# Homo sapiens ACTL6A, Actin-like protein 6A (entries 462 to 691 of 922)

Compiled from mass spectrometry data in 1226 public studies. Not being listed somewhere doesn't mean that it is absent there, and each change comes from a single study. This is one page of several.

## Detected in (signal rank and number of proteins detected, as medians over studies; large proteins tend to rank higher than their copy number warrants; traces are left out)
* metastatic pancreatic ductal adenocarcinoma tumor — #1800 of 7000 (1 study)
* breast — #1700 of 6600 (2 studies, 1400 to 2000)
* metastatic tumor — #970 of 2100 (1 study)
* monocyte-derived mature dendritic cells (Homo sapiens with Human alphaherpesvirus 2) — #1300 of 3900 (1 study)
* iPSC-derived myoblasts — #1600 of 5700 (1 study)
* ovarian carcinoma — #1400 of 4400 (1 study)
* monocytes (Homo sapiens with Zika virus) — #1100 of 2800 (1 study)
* pancreatic cancer cell lines — #1300 of 3500 (1 study)
* MCF10A cells — #1400 of 4500 (10 studies, middle half 1200 to 1900)
* monocyte-derived mature dendritic cells (Homo sapiens with Human alphaherpesvirus 1) — #1300 of 3900 (1 study)
* foreskin fibroblasts — #1200 of 3000 (3 studies, 1200 to 1500)
* SW48 cells — #1300 of 3400 (1 study)
* BxPC-3 cells — #1200 of 3300 (3 studies, 1100 to 1300)
* RPE1 cells — #1300 of 3800 (4 studies, 1000 to 1900)
* Huh7 cells (Homo sapiens with Poliovirus) — #920 of 1800 (1 study)
* NCI-H2030 cells — #1600 of 5600 (2 studies, 1200 to 2100)
* adipose tissue mast cells — #1200 of 3000 (1 study)
* KGN cells — #1400 of 4100 (3 studies, 1300 to 1700)
* iPSC-derived retinal pigment epithelium — #1900 of 7600 (1 study)
* granulosa cells — #1400 of 4000 (4 studies, 1100 to 1800)
* pericytes (Homo sapiens with Human immunodeficiency virus 1 with Severe acute respiratory syndrome coronavirus 2) — #1800 of 6500 (1 study)
* OKF6/TERT1 cells — #1400 of 4100 (1 study)
* Huh7 cells (Homo sapiens with Zika virus) — #930 of 1800 (1 study)
* UPMD2 cells — #1200 of 3200 (1 study)
* Caki-1 cells — #1000 of 2200 (1 study)
* colorectal adenoma — #1600 of 5200 (2 studies)
* A549 cells — #1800 of 6300 (26 studies, middle half 1500 to 2200)
* HFFF-TERT fibroblasts (Homo sapiens with human cytomegalovirus) — #1700 of 5800 (1 study)
* olfactory mucosa — #1300 of 3300 (1 study)
* HepG2 cells — #1800 of 6200 (19 studies, middle half 1200 to 2000)
* melanoma — #1900 of 7300 (3 studies, 900 to 2300)
* urinary bladder — #1500 of 4600 (1 study)
* brain microvascular endothelial cells — #1600 of 4900 (5 studies, 1400 to 2200)
* dermal fibroblasts — #1700 of 5700 (8 studies, middle half 1700 to 2000)
* NCI-H929 cells — #2100 of 8500 (1 study)
* thyroid gland — #1500 of 4100 (2 studies, 1200 to 1700)
* pancreatic cancer cells — #1800 of 6300 (3 studies, 1200 to 2000)
* honeycomb cyst airway — #1400 of 3500 (1 study)
* mesenchymal stem cells — #1600 of 4800 (4 studies, 1100 to 1600)
* colon organoids — #1300 of 3300 (3 studies, 840 to 2000)
* Capan-2 cells — #1400 of 3700 (2 studies, 1200 to 1600)
* astrocytes (Homo sapiens with Human immunodeficiency virus 1 with Severe acute respiratory syndrome coronavirus 2) — #1700 of 5600 (1 study)
* RMG-1 cells — #1200 of 2500 (1 study)
* pancreatic tumor — #2100 of 8200 (2 studies, 2000 to 2200)
* UPMM2 cells — #1300 of 3000 (1 study)
* cancer cell lines — #1900 of 6900 (2 studies, 670 to 3200)
* ChiPS4 cells — #1400 of 3900 (1 study)
* trophectoderm stem cells — #1300 of 3000 (1 study)
* iPSC-derived neuronal cells — #2000 of 7600 (1 study)
* stratum corneum — #1400 of 3500 (1 study)
* midbrain organoids — #1500 of 4400 (2 studies, 1000 to 2100)
* endothelial cells — #1500 of 4300 (1 study)
* pericytes (Homo sapiens with Severe acute respiratory syndrome coronavirus 2) — #1900 of 6500 (1 study)
* skin organoid epidermis — #2000 of 7100 (1 study)
* intermediate monocytes — #1500 of 4100 (1 study)
* skin mast cells — #1300 of 2900 (1 study)
* fibroblasts (Homo sapiens with Murine respirovirus) — #2000 of 7300 (1 study)
* diffuse intrinsic pontine glioma cells — #1200 of 2600 (1 study)
* bone marrow mesenchymal progenitor cells — #1400 of 3500 (1 study)
* UMRC-2 cells — #1200 of 2400 (1 study)
* AsPC-1 cells — #1500 of 4000 (3 studies, 860 to 1600)
* nasal epithelium ALI culture — #1600 of 4300 (1 study)
* A549 cells (Homo sapiens with Influenza B virus) — #1700 of 5300 (1 study)
* HFF-1 cells (Homo sapiens with Human betaherpesvirus 5) — #1700 of 5100 (1 study)
* pancreatic neuroendocrine neoplasm — #2000 of 7000 (1 study)
* blood neutrophils — #1500 of 3800 (9 studies, middle half 1200 to 1800)
* blastocyst — #1800 of 5800 (1 study)
* podocytes — #1300 of 2900 (1 study)
* ovarian clear cell carcinoma cells — #1900 of 6100 (1 study)
* lung — #1800 of 5300 (6 studies, 1200 to 2400)
* rectal cancer — #1500 of 4000 (1 study)
* tonsil — #1500 of 3600 (2 studies, 1400 to 1500)
* nasal epithelium ALI culture (Homo sapiens with Severe acute respiratory syndrome coronavirus 2) — #1600 of 4300 (1 study)
* keratinocytes — #1500 of 4000 (5 studies, 900 to 2100)
* HCA2 fibroblasts — #1100 of 2000 (1 study)
* cervical squamous cell carcinoma cells — #2000 of 6300 (1 study)
* HFF-1 cells — #1700 of 4700 (4 studies, 1500 to 2000)
* MCF7-TR cells — #1400 of 3100 (1 study)
* colorectal tumor — #1800 of 5100 (4 studies, 1200 to 2300)
* HMEC-1 cells — #1400 of 3300 (1 study)
* astrocytes (Homo sapiens with Severe acute respiratory syndrome coronavirus 2) — #1800 of 5600 (1 study)
* iPSC-derived midbrain dopaminergic neurons — #2000 of 6800 (2 studies, 1500 to 2600)
* aortic endothelial cells — #2000 of 6100 (2 studies, 1600 to 2300)
* MDA-MB-415 cells — #1600 of 4000 (1 study)
* articular chondrocytes — #2100 of 7200 (1 study)
* induced hepatocytes — #1900 of 5900 (1 study)
* thyroid — #1100 of 1900 (1 study)
* colon — #1700 of 4400 (7 studies, 1000 to 2300)
* melanoma tumor — #1300 of 2700 (1 study)
* pancreas — #2000 of 6200 (3 studies, 1900 to 2900)
* NLF cells — #1500 of 3600 (1 study)
* skin — #1500 of 3700 (7 studies, 1200 to 2000)
* SK-BR-3 cells — #1900 of 5600 (3 studies, 1200 to 3000)
* NBL-S cells — #1600 of 3900 (1 study)
* ovary — #1500 of 3600 (2 studies, 1500 to 1600)
* low-grade serous ovarian carcinoma cell lines — #1900 of 5500 (1 study)
* HCCLM3 cells — #2000 of 5800 (1 study)
* ACH-3P cells — #1300 of 2600 (1 study)
* lung tumor — #1800 of 4700 (5 studies, 1000 to 3000)
* fibroblasts — #1900 of 5700 (6 studies, 660 to 2500)
* A-498 cells — #2200 of 7400 (1 study)
* jejunal enteroids — #2100 of 6700 (1 study)
* epidermal keratinocytes — #1500 of 3400 (2 studies, 1200 to 1800)
* 786-O cells — #1000 of 1600 (1 study)
* fibroblasts (Homo sapiens with human cytomegalovirus) — #2100 of 6600 (1 study)
* placenta barrier model — #2200 of 7000 (1 study)
* myotubes — #1800 of 4800 (1 study)
* OCI-AML2 cells — #1900 of 5200 (2 studies, 960 to 2800)
* proximal tubular epithelial cells — #2100 of 6400 (1 study)
* SiHa cells (Homo sapiens with Human papillomavirus type 16) — #1600 of 3900 (1 study)
* RT-112 cells — #1300 of 2600 (2 studies, 1100 to 1500)
* coronary artery smooth muscle cells — #1600 of 3600 (2 studies, 1400 to 1700)
* hepatocyte-like cells — #1500 of 3300 (1 study)
* skin fibroblasts — #1700 of 4100 (9 studies, middle half 1400 to 2000)
* bronchial epithelial cells (Homo sapiens with Severe acute respiratory syndrome-related coronavirus) — #1900 of 5400 (1 study)
* hepatic stellate cells — #2100 of 6400 (1 study)
* monocyte-derived macrophages — #1900 of 5000 (8 studies, middle half 1500 to 2100)
* HCT-15 cells — #2000 of 5900 (2 studies, 1200 to 2900)
* iPSC-derived neural stem cells (Homo sapiens with Dengue virus) — #1000 of 1500 (1 study)
* MRC-5 cells — #1800 of 4700 (2 studies, 930 to 2700)
* neutrophils — #1500 of 3100 (4 studies, 1200 to 1500)
* VL-17A cells — #2100 of 6100 (1 study)
* Hs 766T cells — #1400 of 2700 (1 study)
* A549 cells (Homo sapiens with Simian adenovirus Y25 with Severe acute respiratory syndrome coronavirus 2) — #2200 of 6400 (1 study)
* H1688 cells — #1300 of 2200 (1 study)
* aortic smooth muscle cells — #2000 of 5300 (1 study)
* cartilage chondrocytes — #1500 of 3100 (1 study)
* cortical neurons — #1300 of 2200 (1 study)
* internal thoracic artery endothelial cells — #1500 of 3000 (1 study)
* placental villi — #1600 of 3200 (1 study)
* bone marrow mesenchymal stromal cells — #1900 of 4800 (2 studies, 1800 to 2000)
* placental villi (Homo sapiens with Zika virus) — #1600 of 3200 (1 study)
* stem cell-derived cerebral organoids — #2100 of 5600 (1 study)
* iPSC-derived dopaminergic neurons — #2600 of 8800 (1 study)
* coronary artery endothelial cells — #1700 of 3900 (4 studies, 630 to 1800)
* H292 cells — #1100 of 1700 (1 study)
* dermal microvascular endothelial cells — #2300 of 6700 (2 studies, 1200 to 3400)
* astrocytes — #1800 of 4000 (3 studies, 960 to 2300)
* monocyte-derived dendritic cells — #1300 of 2100 (1 study)
* bronchoalveolar lavage fluid — #1900 of 4600 (1 study)
* tear fluid — #1500 of 2800 (2 studies, 1100 to 1900)
* SCC-25 cells — #1600 of 3300 (1 study)
* WM-266-4 cells — #1400 of 2500 (1 study)
* HEK293T cells (Homo sapiens with Severe acute respiratory syndrome coronavirus 2) — #2100 of 5200 (1 study)
* THP-1 cells (Homo sapiens with Mycobacterium marinum) — #1600 of 3100 (1 study)
* platelets — #1800 of 3800 (2 studies, 1700 to 1800)
* CHP-212 cells — #1300 of 1900 (1 study)
* meibomian gland carcinoma cells — #1800 of 3800 (1 study)
* valve interstitial cells — #2500 of 7600 (1 study)
* kidney — #1800 of 3800 (4 studies, 1200 to 2200)
* mature monocyte-derived dendritic cells (Homo sapiens with human herpesvirus 1) — #1800 of 3800 (1 study)
* prostate cancer organoids — #2500 of 7100 (1 study)
* esophagus — #1700 of 3400 (5 studies, 1000 to 2300)
* colon mucosa — #1800 of 3700 (4 studies, 1500 to 1900)
* CFPAC-1 cells — #1400 of 2300 (1 study)
* bronchial epithelial cells — #2200 of 5500 (1 study)
* 3D bone model — #1700 of 3300 (1 study)
* femoral artery — #1800 of 3600 (1 study)
* QH cells — #1800 of 3500 (1 study)
* 2-cell embryo — #2300 of 6100 (1 study)
* PANC-1 and stellate cell co-culture — #1400 of 2200 (1 study)
* anterior lens capsule — #2200 of 5500 (1 study)
* glioblastoma tumor — #1700 of 3100 (1 study)
* breast cell lines — #1500 of 2300 (1 study)
* intestinal epithelial cell monolayers — #2200 of 5500 (1 study)
* vertebra — #2300 of 5700 (1 study)
* HFFF2 cells (Homo sapiens with Human betaherpesvirus 5) — #2500 of 6800 (1 study)
* bone marrow plasma cells — #1900 of 3900 (1 study)
* hepatic progenitor cells — #1800 of 3400 (1 study)
* gingival fibroblasts (Homo sapiens with Human alphaherpesvirus 1) — #2200 of 5200 (1 study)
* uterine fluid — #1500 of 2400 (1 study)
* bronchial epithelial cells (Homo sapiens with Severe acute respiratory syndrome coronavirus 2) — #2200 of 5400 (1 study)
* HFFF-TERT fibroblasts — #2600 of 6900 (2 studies, 2100 to 3000)
* cardiac fibroblasts — #1700 of 3200 (2 studies, 1600 to 1900)
* LX-2 cells — #2600 of 7300 (2 studies, 1600 to 3700)
* colon goblet cells — #2500 of 6800 (1 study)
* dental pulp stem cells — #2000 of 4400 (1 study)
* mesangial cells — #2600 of 6800 (1 study)
* BT12 cells — #1500 of 2400 (1 study)
* H1944 cells — #1600 of 2700 (1 study)
* JSQ-3 cells — #1800 of 3300 (1 study)
* HFFF-TERT fibroblasts (Homo sapiens with Human betaherpesvirus 5) — #2600 of 7000 (2 studies)
* ABC-1 cells — #1800 of 3300 (1 study)
* synovial membrane — #2600 of 7000 (1 study)
* intracellular in epithelial cells (Pseudomonas aeruginosa with Homo sapiens) — #2000 of 4200 (1 study)
* HFFF-TERT fibroblasts (Homo sapiens with Vaccinia virus) — #2600 of 6900 (2 studies, 2400 to 2900)
* paraganglioma — #1800 of 3500 (1 study)
* MRC-5 cells (Homo sapiens with Simian adenovirus Y25 with Severe acute respiratory syndrome coronavirus 2) — #2400 of 5900 (1 study)
* tumor interstitial fluid — #1500 of 2200 (1 study)
* H1792 cells — #1700 of 2900 (1 study)
* pelvis — #2300 of 5400 (1 study)
* craniopharyngioma — #1900 of 3600 (1 study)
* pancreatic islets — #2200 of 4700 (3 studies, 1600 to 2800)
* OCI cells — #1700 of 2900 (1 study)
* left ventricle — #2500 of 6200 (3 studies, 2300 to 2800)
* exocrine pancreas parenchyma — #2400 of 5900 (1 study)
* SGBS preadipocytes — #1600 of 2600 (1 study)
* microglia — #2700 of 7200 (1 study)
* esophageal epithelium — #1600 of 2500 (1 study)
* lung microvascular endothelial cells — #2200 of 4600 (1 study)
* cytotrophoblast progenitor cells — #1700 of 2900 (1 study)
* HBLAK cells — #1600 of 2400 (1 study)
* synovial fibroblasts — #2500 of 6000 (1 study)
* small airway — #1700 of 2600 (1 study)
* intrahepatic cholangiocarcinoma cell lines — #1700 of 2700 (1 study)
* HFF-1 cells (Homo sapiens with Monkeypox virus) — #1800 of 3000 (1 study)
* thoracic aorta — #2700 of 6800 (1 study)
* cultured breast cell line — #2800 of 6900 (1 study)
* RERF-LC-KJ cells — #1900 of 3300 (1 study)
* hepatocytes — #2400 of 5100 (3 studies, 2100 to 2900)
* ileum — #2000 of 3500 (1 study)
* CHLA-266 cells — #1800 of 2700 (1 study)
* skull — #2400 of 5100 (1 study)
* exocrine pancreas — #2600 of 5800 (2 studies, 2400 to 2800)
* pelvis bone marrow — #2500 of 5500 (1 study)
* macrophages — #2200 of 3900 (1 study)
* white matter — #2100 of 3600 (1 study)
* MDA-MB-231-LM2 cells — #2600 of 5600 (1 study)
* SK-HEP-1 cells — #2100 of 3600 (1 study)
* adrenal gland — #2800 of 6300 (3 studies, 2200 to 4300)
* high-grade glioma — #2400 of 4600 (1 study)
* kidney cortex — #2800 of 6200 (1 study)
* brain — #2600 of 5100 (3 studies, 1200 to 3000)
* limbal epithelial stem cells — #2300 of 4100 (1 study)
* THP-1 macrophages (Homo sapiens with Vaccinia virus) — #3100 of 7200 (1 study)
* intestinal organoid monolayers (Homo sapiens with microbial community) — #2900 of 6300 (1 study)
* jejunal mucosa — #2900 of 6400 (1 study)
* HFFF2 cells — #2900 of 6700 (1 study)
* C3A cells — #2100 of 3400 (1 study)
* cardiac microtissues — #1900 of 2800 (1 study)